Title: Plasmodium falciparum PF3D7_1359300 Exosome complex exonuclease RRP44

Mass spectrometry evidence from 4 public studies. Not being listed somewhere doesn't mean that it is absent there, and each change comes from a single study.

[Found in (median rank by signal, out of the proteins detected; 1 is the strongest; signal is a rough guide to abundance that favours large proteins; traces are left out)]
  stage V gametocytes | rank 790 of 2300 (1 study)
  cultured cells | rank 1700 of 3800 (2 studies, 1600 to 1800)
  gametocytes | rank 2000 of 4300 (1 study)
  asexual blood stage (Plasmodium falciparum with Homo sapiens) | rank 2600 of 5900 (1 study)

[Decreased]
  GID2 knockout vs wild type, in Plasmodium falciparum parasites in cultured human red blood cells, whole cell lysate: 1.5-fold (n=5)